== Cer 17:0;O2/16:0;O ==

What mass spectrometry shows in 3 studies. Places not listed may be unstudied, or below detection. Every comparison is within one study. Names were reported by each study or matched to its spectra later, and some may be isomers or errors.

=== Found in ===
• ear skin (Mus musculus)	2 studies
• stool (Homo sapiens)	1 study
• feces (Mus musculus)	1 study

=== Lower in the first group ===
• Spade vs wild type at 4 weeks — ear skin of mice at 4 weeks of age — 2.5× (n=3)
• Spade vs wild type at 8 weeks — ear skin of mice at 8 weeks of age — 2.6× (n=4)
• Spade vs wild type at 10 weeks — ear skin of mice at 10 weeks of age — 4.6× (n=3)